# Human urine metabolites in gallstone disease with Liver Qi Stagnation syndrome versus healthy adults, positive-ion LC-MS

Urine was collected from gallstone patients classed under the traditional Chinese medicine syndrome 'Liver Qi Stagnation' and from healthy volunteers. Traditional Chinese medicine separates gallstone patients into syndrome types by symptoms, tongue and pulse, and this study asked whether those types differ metabolically. Methanol extracts were profiled by reversed-phase UPLC with Orbitrap high-resolution mass spectrometry in positive ion mode.

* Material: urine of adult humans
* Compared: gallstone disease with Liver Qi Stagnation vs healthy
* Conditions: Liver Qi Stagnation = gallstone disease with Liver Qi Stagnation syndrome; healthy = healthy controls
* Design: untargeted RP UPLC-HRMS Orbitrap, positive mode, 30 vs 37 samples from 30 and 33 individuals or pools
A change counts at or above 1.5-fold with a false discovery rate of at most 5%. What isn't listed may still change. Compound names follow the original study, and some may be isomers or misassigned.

Of 190 compounds compared, 2 were higher and 6 lower in “Liver Qi Stagnation” than in “healthy”.

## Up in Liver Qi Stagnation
Kynurenine: 1.7-fold, 26/30 agree; CAR 14:1: 1.5-fold, 23/30 agree.

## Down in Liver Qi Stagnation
Trigonelline: 2.8-fold, 28/30 agree; N-Acetylhistamine: 2.6-fold, 27/30 agree; CAR 9:0: 2.5-fold, 28/30 agree; Deoxyadenosine: 1.8-fold, 23/30 agree; 2-Oxoarginine: 1.6-fold, 22/30 agree; 4-Hydroxyhippuric acid: 1.5-fold, 27/30 agree.

Kynurenine, a tryptophan breakdown product, is higher in patients, as is tetradecenoylcarnitine (CAR 14:1), an acylcarnitine. Among the lower compounds, trigonelline is largely taken in with coffee and other foods. Diet and medication are not reported as controlled, so such exposure markers may reflect intake rather than disease. The healthy group has 37 samples from 33 individuals, so some samples are repeats from the same people.